Pre-mRNA-processing factor 31 (PRP31), Saccharomyces cerevisiae

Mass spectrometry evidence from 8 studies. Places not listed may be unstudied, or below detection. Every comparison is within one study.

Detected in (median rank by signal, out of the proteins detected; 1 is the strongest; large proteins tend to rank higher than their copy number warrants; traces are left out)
- cultured cells [#2700 of 4100 (6 studies, 2000 to 3000)]

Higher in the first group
- haploid Saccharomyces cerevisiae cells grown in SCD medium | glucose starvation in SC medium for 20 h vs exponential growth in glucose medium | 1.7× (n=4)

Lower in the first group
- Saccharomyces cerevisiae chemostat cultures at dilution rate 0.2 per hour | nitrogen limitation (C/N 30) vs carbon limitation | 1.5× (n=2)
- Saccharomyces cerevisiae chemostat cultures at dilution rate 0.2 per hour | nitrogen limitation (C/N 50) vs carbon limitation | 1.6× (n=2)
- haploid Saccharomyces cerevisiae cells grown in SCD medium | prior heat shock vs no heat shock, 1 h glucose starvation | 2.1× (n=4)

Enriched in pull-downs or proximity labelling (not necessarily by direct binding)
- TAP-tag purifications from Saccharomyces cerevisiae cells vs total protein extract of Saccharomyces cerevisiae cells | Lsm7-TAP pull-down vs total extract | quantified only in Lsm7 pull-down (n=3)